# Metabolites identified by LC-MS/MS in pooled tissues of Pinellia ternata

Pinellia ternata is a small herb of the arum family (Araceae) whose processed tuber is a traditional Chinese medicine. Material from several of its tissues was pooled and analysed by liquid chromatography with tandem mass spectrometry. Compounds were named by matching their fragment spectra against reference libraries.

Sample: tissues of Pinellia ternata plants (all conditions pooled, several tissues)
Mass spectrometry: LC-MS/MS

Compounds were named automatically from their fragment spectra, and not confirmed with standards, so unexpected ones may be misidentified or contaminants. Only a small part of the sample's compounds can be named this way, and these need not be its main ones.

2-Isopropylmalic acid
3'-AMP
4-Oxododecanedioic acid
5'-Methylthioadenosine
Adenine
Ala-Phe
Arginine
Asparaginyl-phenylalanine
Aspartic acid
Caffeyl alcohol
Choline
Citramalic acid
Citric acid
Coumaroylagmatine
Dehydroascorbic acid
Eucomic acid
Feruloylagmatine
Feruloylputrescine
FMN
Glutamine
Glycerophosphocholine
Guanine
Guanosine
Histidine
Isoscoparin
Loliolide
Methionine
N-Acetylmethionine
N-p-Coumaroylserotonin
N6-Threonylcarbamoyladenosine
Pantothenic acid
Phenylalanine
Phenylethanolamine
Phosphocholine
Proline
Pyridoxine
Sinapic acid
Thr-Phe
Tryptophan
Tyrosine
Tyrosyl-Valine
Valylphenylalanine
Vicenin 2

The list is mostly primary metabolism: free amino acids, purine bases and nucleosides, organic acids such as citric and citramalic acid, and choline-containing compounds. Specialised products include hydroxycinnamic acid amides of agmatine and putrescine and the C-glycosyl flavones isoscoparin and vicenin 2. Because the tissues were pooled, no compound here can be assigned to a particular organ, and library matches without authentic standards remain tentative.